Neurospora crassa NCU01178 6-phosphofructo-2-kinase/fructose-2, 6-bisphosphatase

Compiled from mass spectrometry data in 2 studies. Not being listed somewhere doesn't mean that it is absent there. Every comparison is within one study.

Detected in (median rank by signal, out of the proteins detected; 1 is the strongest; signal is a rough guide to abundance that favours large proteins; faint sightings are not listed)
  conidia: no. 1800 of 3600 (1 study)
  cultured cells: no. 2000 of 3600 (1 study)
  mycelium: no. 2400 of 3600 (1 study)